## Tropomyosin 4 (TPM4), Callithrix jacchus

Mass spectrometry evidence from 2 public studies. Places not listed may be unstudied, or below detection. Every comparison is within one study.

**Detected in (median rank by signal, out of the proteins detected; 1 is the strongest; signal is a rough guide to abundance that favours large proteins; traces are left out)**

- testicular peritubular cells  rank 72 of 2200 (1 study)
- testis  rank 680 of 2500 (1 study)

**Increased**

- bleomycin (25 µg/ml, 24 h, analysed after 10 days) vs DMSO vehicle [immortalized marmoset testicular peritubular cells (iMKTPC) in culture]: 1.7-fold (n=4)